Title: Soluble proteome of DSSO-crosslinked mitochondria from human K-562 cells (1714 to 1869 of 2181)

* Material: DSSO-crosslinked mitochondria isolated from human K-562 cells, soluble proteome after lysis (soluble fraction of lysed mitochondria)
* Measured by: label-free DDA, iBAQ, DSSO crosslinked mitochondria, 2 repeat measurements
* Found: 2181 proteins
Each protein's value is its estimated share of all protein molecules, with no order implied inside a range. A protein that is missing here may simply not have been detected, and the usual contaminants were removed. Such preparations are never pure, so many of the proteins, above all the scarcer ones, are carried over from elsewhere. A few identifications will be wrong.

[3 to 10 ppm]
* AASDHPPT, L-aminoadipate-semialdehyde dehydrogenase-phosphopantetheinyl transferase | usual location: cytoplasm and cytosol
* ABI1, Abl interactor 1 | usual location: cytoplasm and nucleus
* ACE, Angiotensin-converting enzyme | usual location: cell membrane and cytoplasm
* ADAM17, Disintegrin and metalloproteinase domain-containing protein 17 | usual location: cell membrane
* ADD1, Alpha-adducin | usual location: cytoplasm and cytoskeleton
* ADH5, Alcohol dehydrogenase class-3 | usual location: cytoplasm
* ADIPOR2, Adiponectin receptor protein 2 | usual location: cell membrane
* ADPGK, ADP-dependent glucokinase | usual location: secreted
* ALG11, GDP-Man:Man(3)GlcNAc(2)-PP-Dol alpha-1,2-mannosyltransferase | usual location: endoplasmic reticulum
* ANXA11, Annexin A11 | usual location: cytoplasm and melanosome
* ANXA5, Annexin A5
* ATL2, Atlastin-2 | usual location: endoplasmic reticulum
* B3GAT3, Galactosylgalactosylxylosylprotein 3-beta-glucuronosyltransferase 3 | usual location: Golgi
* BLVRB, Flavin reductase (NADPH) | usual location: cytoplasm
* BRK1, Protein BRICK1 | usual location: cytoplasm and cytoskeleton
* C1GALT1, Glycoprotein-N-acetylgalactosamine 3-beta-galactosyltransferase 1 | usual location: membrane
* C1orf159, Uncharacterized protein C1orf159 | usual location: membrane
* CAB39, Calcium-binding protein 39 | usual location: cytoplasm
* CCNB2, G2/mitotic-specific cyclin-B2
* CDCA3, Cell division cycle-associated protein 3 | usual location: cytoplasm and cytosol
* CHMP4B, Charged multivesicular body protein 4b | usual location: cytoplasm and cytosol
* CHST11, Carbohydrate sulfotransferase 11 | usual location: Golgi
* CNNM3, Metal transporter CNNM3 | usual location: cell membrane
* CNST, Consortin | usual location: cell membrane and Golgi
* COPE, Coatomer subunit epsilon | usual location: cytoplasm and Golgi
* COPZ1, Coatomer subunit zeta-1 | usual location: cytoplasm and Golgi
* CRKL, Crk-like protein
* CTBS, Di-N-acetylchitobiase | usual location: lysosome
* CTDSP1, Carboxy-terminal domain RNA polymerase II polypeptide A small phosphatase 1 | usual location: nucleus
* CTTN, Src substrate cortactin | usual location: cytoplasm and cytoskeleton
* CYRIB, CYFIP-related Rac1 interactor B | usual location: membrane and mitochondrion
* DDX19A/DDX19B, ATP-dependent RNA helicase DDX19A | usual location: cytoplasm and nucleus
* DDX3X/DDX3Y, ATP-dependent RNA helicase DDX3X | usual location: cell membrane and nucleus
* DHRS1, Dehydrogenase/reductase SDR family member 1 | usual location: endoplasmic reticulum
* DHX9, ATP-dependent RNA helicase A | usual location: nucleus and nucleoplasm
* DLG1, Disks large homolog 1 | usual location: cell membrane and basolateral cell membrane
* DNAJC7, DnaJ homolog subfamily C member 7 | usual location: cytoplasm and nucleus
* DNPEP, Aspartyl aminopeptidase | usual location: cytoplasm
* DOCK8, Dedicator of cytokinesis protein 8 | usual location: cytoplasm and cell membrane
* DST, Dystonin | usual location: cytoplasm and cytoskeleton
* EDC4, Enhancer of mRNA-decapping protein 4 | usual location: cytoplasm and p-body
* EIF2S1, Eukaryotic translation initiation factor 2 subunit 1 | usual location: cytoplasm and stress granule
* EIF3A, Eukaryotic translation initiation factor 3 subunit A | usual location: cytoplasm
* EIF3G, Eukaryotic translation initiation factor 3 subunit G | usual location: cytoplasm and nucleus
* EIF3L, Eukaryotic translation initiation factor 3 subunit L | usual location: cytoplasm
* EIF3M, Eukaryotic translation initiation factor 3 subunit M | usual location: cytoplasm
* ERLIN1, Erlin-1 | usual location: endoplasmic reticulum
* EXOC1, Exocyst complex component 1 | usual location: midbody and midbody ring
* EXOC3L2, Exocyst complex component 3-like protein 2
* EXOC5, Exocyst complex component 5 | usual location: cytoplasm and midbody
* FARSB, Phenylalanine--tRNA ligase beta subunit | usual location: cytoplasm
* G6PD, Glucose-6-phosphate 1-dehydrogenase | usual location: cytoplasm and cytosol
* GALNS, N-acetylgalactosamine-6-sulfatase | usual location: lysosome
* GALNT6, Polypeptide N-acetylgalactosaminyltransferase 6 | usual location: Golgi
* GDF15, Growth/differentiation factor 15 | usual location: secreted
* GLB1L2, Beta-galactosidase-1-like protein 2 | usual location: secreted
* GPD2, Glycerol-3-phosphate dehydrogenase, mitochondrial | usual location: mitochondrion
* GPS1, COP9 signalosome complex subunit 1 | usual location: cytoplasm and nucleus
* HACL1, 2-hydroxyacyl-CoA lyase 1 | usual location: peroxisome
* HEPH, Hephaestin | usual location: basolateral cell membrane
* HSD17B7, 3-keto-steroid reductase/17-beta-hydroxysteroid dehydrogenase 7 | usual location: endoplasmic reticulum
* HSPG2, Basement membrane-specific heparan sulfate proteoglycan core protein | usual location: secreted and extracellular space
* HTRA2, Serine protease HTRA2, mitochondrial | usual location: mitochondrion and endoplasmic reticulum
* IQGAP1, Ras GTPase-activating-like protein IQGAP1 | usual location: cell membrane and nucleus
* LACTB, Serine beta-lactamase-like protein LACTB, mitochondrial | usual location: mitochondrion
* LANCL1, Glutathione S-transferase LANCL1 | usual location: cytoplasm and cell membrane
* LETMD1, LETM1 domain-containing protein 1 | usual location: mitochondrion and nucleus
* LSG1, Large subunit GTPase 1 homolog | usual location: cytoplasm and endoplasmic reticulum
* MAN2A1, Alpha-mannosidase 2 | usual location: Golgi
* MANEA, Glycoprotein endo-alpha-1,2-mannosidase | usual location: Golgi
* MCU, Calcium uniporter protein, mitochondrial | usual location: mitochondrion
* NARS1, Asparagine--tRNA ligase, cytoplasmic | usual location: cytoplasm
* NDRG3, Protein NDRG3
* NFXL1, NF-X1-type zinc finger protein NFXL1 | usual location: membrane
* NOSTRIN, Nostrin | usual location: cell membrane and cytoplasmic vesicle
* NTPCR, Cancer-related nucleoside-triphosphatase
* OTUB1, Ubiquitin thioesterase OTUB1 | usual location: cytoplasm
* PACSIN3, Protein kinase C and casein kinase substrate in neurons protein 3 | usual location: cytoplasm and cell membrane
* PAFAH1B2, Platelet-activating factor acetylhydrolase IB subunit alpha2 | usual location: cytoplasm
* PALM, Paralemmin-1 | usual location: cell membrane and cell projection
* PCNA, Proliferating cell nuclear antigen | usual location: nucleus
* PDCD6IP, Programmed cell death 6-interacting protein | usual location: cytoplasm and cytosol
* PDLIM1, PDZ and LIM domain protein 1 | usual location: cytoplasm and cytoskeleton
* PIGU, GPI-anchor transamidase component PIGU | usual location: endoplasmic reticulum
* POLL, DNA polymerase lambda | usual location: nucleus and chromosome
* PPP1CB, Serine/threonine-protein phosphatase PP1-beta catalytic subunit | usual location: cytoplasm and nucleus
* PRKCB, Protein kinase C beta type | usual location: cytoplasm and nucleus
* PRPF19, Pre-mRNA-processing factor 19 | usual location: nucleus and nucleoplasm
* PRPS1/PRPS2/PRPS1L1, Ribose-phosphate pyrophosphokinase 1
* PSMB3, Proteasome subunit beta type-3 | usual location: cytoplasm and nucleus
* PSMC2, 26S proteasome regulatory subunit 7 | usual location: cytoplasm
* PSMC4, 26S proteasome regulatory subunit 6B | usual location: cytoplasm and nucleus
* PSMC5, 26S proteasome regulatory subunit 8 | usual location: cytoplasm and nucleus
* PSMC6, 26S proteasome regulatory subunit 10B | usual location: cytoplasm and nucleus
* PSMD5, 26S proteasome non-ATPase regulatory subunit 5
* PTBP1, Polypyrimidine tract-binding protein 1 | usual location: nucleus
* PTDSS1, Phosphatidylserine synthase 1 | usual location: endoplasmic reticulum
* PTPMT1, Phosphatidylglycerophosphatase and protein-tyrosine phosphatase 1 | usual location: mitochondrion
* RAB9A, Ras-related protein Rab-9A | usual location: cell membrane and endoplasmic reticulum
* RDH10, Retinol dehydrogenase 10 | usual location: microsome membrane and endoplasmic reticulum
* RHEB, GTP-binding protein Rheb | usual location: endomembrane system and lysosome
* RMND1, Required for meiotic nuclear division protein 1 homolog | usual location: mitochondrion
* RNF170, E3 ubiquitin-protein ligase RNF170 | usual location: endoplasmic reticulum
* RPTOR, Regulatory-associated protein of mTOR | usual location: lysosome and cytoplasm
* RRAGC/RRAGD, Ras-related GTP-binding protein C | usual location: cytoplasm and nucleus
* RTRAF, RNA transcription, translation and transport factor protein | usual location: nucleus and cytoplasm
* S100A13, Protein S100-A13 | usual location: cytoplasm and secreted
* SARS1, Serine--tRNA ligase, cytoplasmic | usual location: cytoplasm and nucleus
* SCAMP1, Secretory carrier-associated membrane protein 1 | usual location: Golgi and recycling endosome membrane
* SEC22A, Vesicle-trafficking protein SEC22a | usual location: endoplasmic reticulum
* SEC23B, Protein transport protein Sec23B | usual location: cytoplasmic vesicle and copii-coated vesicle membrane
* SGPL1, Sphingosine-1-phosphate lyase 1 | usual location: endoplasmic reticulum
* SLC12A7, Solute carrier family 12 member 7 | usual location: cell membrane
* SLC25A17, Peroxisomal membrane protein PMP34 | usual location: cytoplasm and peroxisome
* SLC25A19, Mitochondrial thiamine pyrophosphate carrier | usual location: mitochondrion
* SLC25A29, Mitochondrial basic amino acids transporter | usual location: mitochondrion
* SLC25A32, Solute carrier family 25 member 32 | usual location: mitochondrion
* SLC30A9, Proton-coupled zinc antiporter SLC30A9, mitochondrial | usual location: mitochondrion and nucleus
* SLC35E1, Solute carrier family 35 member E1 | usual location: membrane
* SLC35F6, Solute carrier family 35 member F6 | usual location: mitochondrion and lysosome
* SLC39A14, Metal cation symporter ZIP14 | usual location: cell membrane and apical cell membrane
* SOAT1, Sterol O-acyltransferase 1 | usual location: endoplasmic reticulum
* SRM, Spermidine synthase
* SRPK1, SRSF protein kinase 1 | usual location: cytoplasm and nucleus
* SSB, Lupus La protein | usual location: nucleus
* ST3GAL2, CMP-N-acetylneuraminate-beta-galactosamide-alpha-2,3-sialyltransferase 2 | usual location: Golgi and secreted
* STEAP3, Metalloreductase STEAP3 | usual location: endosome membrane
* STING1, Stimulator of interferon genes protein | usual location: endoplasmic reticulum and cytoplasm
* STRAP, Serine-threonine kinase receptor-associated protein | usual location: cytoplasm and nucleus
* STUB1, E3 ubiquitin-protein ligase CHIP | usual location: cytoplasm and nucleus
* STX6, Syntaxin-6 | usual location: Golgi and recycling endosome membrane
* SYPL1, Synaptophysin-like protein 1 | usual location: cytoplasmic vesicle membrane and melanosome
* SYTL4, Synaptotagmin-like protein 4 | usual location: membrane and cell membrane
* TAOK3, Serine/threonine-protein kinase TAO3 | usual location: cytoplasm and cell membrane
* TBC1D10B, TBC1 domain family member 10B | usual location: cytoplasm and cell membrane
* TFR2, Transferrin receptor protein 2 | usual location: cell membrane and cytoplasm
* TGFBR1, TGF-beta receptor type-1 | usual location: cell membrane and cell junction
* THEM6, Protein THEM6 | usual location: secreted
* TMEM126B, Complex I assembly factor TMEM126B, mitochondrial | usual location: mitochondrion
* TMEM30A, Cell cycle control protein 50A | usual location: membrane and cell membrane
* TMEM68, DGAT1/2-independent enzyme synthesizing storage lipids | usual location: endoplasmic reticulum
* TMOD3, Tropomodulin-3 | usual location: cytoplasm and cytoskeleton
* TOP2A, DNA topoisomerase 2-alpha | usual location: cytoplasm and nucleus
* TOR2A, Torsin-2A | usual location: endoplasmic reticulum
* TOR4A, Torsin-4A | usual location: membrane
* TRABD, TraB domain-containing protein
* TXNIP, Thioredoxin-interacting protein | usual location: cytoplasm and nucleus
* TYW1/TYW1B, S-adenosyl-L-methionine-dependent tRNA 4-demethylwyosine synthase TYW1
* UBQLN1/UBQLN4, Ubiquilin-1 | usual location: cytoplasm and nucleus
* VCL, Vinculin | usual location: cell membrane and cell junction
* VWA8, von Willebrand factor A domain-containing protein 8 | usual location: mitochondrion and peroxisome
* WDFY1, WD repeat and FYVE domain-containing protein 1 | usual location: early endosome
* XXYLT1, Xyloside xylosyltransferase 1 | usual location: endoplasmic reticulum
* ZC3HAV1, Zinc finger CCCH-type antiviral protein 1 | usual location: cytoplasm and nucleus
* ZDHHC5, Palmitoyltransferase ZDHHC5 | usual location: cell membrane and synapse
* ZW10, Centromere/kinetochore protein zw10 homolog | usual location: cytoplasm and endoplasmic reticulum